NADH-quinone oxidoreductase, chain G (nuoG) in Azotobacter vinelandii [[gene=nuoG]]

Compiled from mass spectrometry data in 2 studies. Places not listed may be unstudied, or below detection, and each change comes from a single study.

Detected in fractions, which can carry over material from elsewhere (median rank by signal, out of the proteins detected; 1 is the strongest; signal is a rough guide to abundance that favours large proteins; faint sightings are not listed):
• cultured cells, outer membrane: no. 130 of 430 (1 study)
• cultured cells, cytoplasm: no. 180 of 750 (1 study)
• cultured cells, partially purified extract: no. 320 of 1300 (1 study)